# Homo sapiens LRMP (Lymphoid-restricted membrane protein)

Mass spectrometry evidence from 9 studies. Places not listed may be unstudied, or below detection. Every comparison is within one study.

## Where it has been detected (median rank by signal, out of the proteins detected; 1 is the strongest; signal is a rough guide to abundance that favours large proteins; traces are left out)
  SEM cells: no. 430 of 8100 (1 study)
  NALM-6 cells: no. 1100 of 8100 (1 study)
  iPSC-derived microglia: no. 1100 of 6500 (1 study)
  blood platelets: no. 1500 of 4100 (1 study)
  T-ALL cells: no. 4900 of 7500 (1 study)

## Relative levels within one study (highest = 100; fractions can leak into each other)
  COG-LL-402h cells 100, MHH-CALL-3 cells 99, RCH-ACV cells 95, 697 cells 94, down to DND-41 cells 27

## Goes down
  human SEM B-cell acute lymphoblastic leukemia cells carrying an auxin-inducible degron on CTCF; CTCF degradation by IAA (48 h) vs untreated: 1.5x (n=3)

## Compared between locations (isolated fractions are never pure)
  Homo sapiens CD4+ T cells; membrane/organelle fraction vs cytosol, resting cells: 4x higher (n=3)

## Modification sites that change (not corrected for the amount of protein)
  S1030 phosphorylation (A0A1B0GU45): human MM.1S multiple myeloma cells; 18 nM carfilzomib (24 h) vs DMSO: 8.1x higher (n=3)
  S1084 phosphorylation (A0A1B0GU45): human skin-derived mast cells cultured from skin; SCF (8 min) vs untreated: quantified only in SCF 8 min (n=3)
  S1262 phosphorylation (A0A1B0GU45): human MM.1S multiple myeloma cells; 18 nM carfilzomib (24 h) vs DMSO: 17x higher (n=3)
  S1269 phosphorylation (A0A1B0GU45): human MM.1S multiple myeloma cells; 18 nM carfilzomib (24 h) vs DMSO: 19x higher (n=3)
  S1269 phosphorylation (A0A1B0GU45): human skin-derived mast cells cultured from skin; SCF (30 min) vs untreated: 3.5x higher (n=3)
  S1269 phosphorylation (A0A1B0GU45): human skin-derived mast cells cultured from foreskin tissue; SCF (30 min) vs untreated: 3.5x higher (n=3)
  S1343 phosphorylation (A0A1B0GU45): human MM.1S multiple myeloma cells; 18 nM carfilzomib (24 h) vs DMSO: 23x higher (n=3)
  S1358 phosphorylation (A0A1B0GU45): human MM.1S multiple myeloma cells; 18 nM carfilzomib (24 h) vs DMSO: 29x higher (n=3)
  T1274 phosphorylation (A0A1B0GU45): human MM.1S multiple myeloma cells; 18 nM carfilzomib (24 h) vs DMSO: 28x higher (n=3)